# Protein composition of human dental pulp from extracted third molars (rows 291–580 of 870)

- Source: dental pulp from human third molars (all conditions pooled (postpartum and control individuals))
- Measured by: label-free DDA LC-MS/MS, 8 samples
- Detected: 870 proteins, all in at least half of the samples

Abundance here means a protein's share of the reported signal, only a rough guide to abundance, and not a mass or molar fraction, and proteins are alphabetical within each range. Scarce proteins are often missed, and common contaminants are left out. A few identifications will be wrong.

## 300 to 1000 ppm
- ABHD14B
- NDRG2

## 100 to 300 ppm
- ACAT1
- ACO2
- ACTR1A
- ACTR2
- ADD1
- AHCY
- ALAD
- ALDH1A3
- ALDH2
- ALDH6A1
- ANXA4
- ANXA7
- APOC3
- ARPC1A
- ARPC2
- ARPC4
- ASPH
- ATP5PD
- ATP5PF
- ATP5PO
- BASP1
- C9
- CALD1
- CAPN1
- CAPZA1
- CAT
- CAVIN1
- CBR1
- CCT2
- CCT3
- CCT5
- CCT6A
- CCT8
- CD59
- CD9
- CFL2
- COL18A1
- COL6A2
- COX5A
- CRMP1
- CSRP1
- CTNNA1
- CYB5R3
- DDT/DDTL
- DDX17/DDX5
- DECR1
- DPYSL3
- DYNC1H1
- DYNLL1
- DYNLRB1/DYNLRB2
- ECH1
- ECHS1
- EEF1D
- EEF1G
- EEF2
- EIF5A/EIF5A2/EIF5AL1
- ERLIN2
- EZR
- FGA
- FKBP1A/FKBP1C
- FUS
- GATD3
- GDI2
- GJA1
- GMFB
- GNPDA1
- GOT2
- GRHPR
- GSTO1
- H2AX/H2AC1/H2AC21
- H2AZ2/H2AZ1
- HADH
- HADHB
- HEBP2
- HIBADH
- HINT1
- HNRNPM
- HNRNPR
- HSD17B4
- HSPA2
- HSPA9
- HSPG2
- IGHG4
- IGHM
- IGKV3-15/IGKV3D-15/IGKV3-7/…
- IGKV3-20
- IGLV1-47/IGLV1-44
- IQGAP1
- ITGB1
- LANCL1
- LRG1
- LRP1
- LXN
- MACROH2A2
- MAP1LC3B/MAP1LC3B2
- MARCKS
- MATR3
- MME
- NAP1L1
- NAP1L4
- NEFL
- NONO
- NPM1
- NUDT4/NUDT4B
- OMD
- PAFAH1B1
- PAFAH1B2
- PCBP2
- PCMT1
- PCOLCE
- PCYOX1
- PDHB
- PDIA4
- PDLIM5
- PDXK
- PEA15
- PFKL
- PFKM
- PGLS
- PGRMC1
- PHB2
- PHPT1
- PLIN3
- PPA1
- PPP1CB/PPP1CA/PPP1CC
- PPP2R1A
- PPT1
- PRKCSH
- PRX
- PSMA4
- PSMA5
- PSMA6
- PSMA7/PSMA8
- PSMB4
- PSME2
- PURA
- RAB11B/RAB11A
- RAB1B/RAB1C
- RAB6A/RAB6B/RAB39A
- RAB7A
- RAC1/RAC3/RAC2
- RAN
- RAP1B/RAP1BL/RAP1A
- RBM3
- RBP1
- RPL23A
- RPL4
- RPL5
- RPLP0/RPLP0P6
- RPLP1
- RPS12
- RPS3
- RPS3A
- RPS7
- RPS8
- RTN4
- S100A11
- S100A4
- S100B
- SCRN2
- SDHA
- SEC13
- SEPTIN7
- SEPTIN9
- SERPINF2
- SKP1
- SLC25A3
- SLC25A6
- SORBS2
- SRSF3
- STIP1
- TALDO1
- TMOD3
- TPP1
- TUBA1C
- TUBB3
- TUFM
- TXNDC17
- UBA1
- UBE2N
- UCHL1
- UFM1
- UQCRC1
- UQCRC2
- XRCC5
- XRCC6
- YWHAG

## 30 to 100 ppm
- ACTR1B
- ADD3
- AFM
- AKR7A2
- ARPC3
- ARPC5
- ATIC
- ATP1B1
- ATP5F1D
- ATP6V1A
- ATP6V1B2
- CALB1
- CAPG
- CCT7
- CFI
- CLEC3B
- COL14A1
- CPNE1
- CRIP2
- CTSB
- CUTA
- DBN1
- DDX39B/DDX39A
- DKK3
- DLD
- DLST
- ECI1
- EPB41L2
- ERP29
- ETFA
- FBN2
- FBXO2
- FH
- FKBP3
- GNG12
- GSR
- H1-10
- HBG2
- HNRNPDL
- HNRNPH3
- HP1BP3
- IDH1
- ILF3
- IMMT
- LGALS3BP
- MECP2
- MGST3
- MRC2
- MYL9
- NAPA
- NEFM
- NIT2
- OXCT1
- PA2G4
- PPP2CA/PPP2CB
- PPP3CA
- PRKAR2A
- PRNP
- PSMA1
- PSMA2
- PSMB3
- PTBP1
- RAB5C
- RAD23B
- RBMX/RBMXL1
- RPA3
- RPL11
- RPL13
- RPL21
- RPL22
- RPL23
- RPL27
- RPL7A
- RPL8
- RPS19
- RPS2
- RPS21
- RPS4X
- RSU1
- SCARB2
- SERPINA7
- SERPINB1
- SERPINB9
- SERPIND1
- SET/SETSIP
- SLC4A1
- SNRPD3
- SRP9
- SRSF2
- SRSF7
- STOML2
- SUB1
- SUCLG1
- TCP1
- TRIM2
- TUBB6
- TXNDC5
- TYMP
- UBE2V1
- USP5
- VASN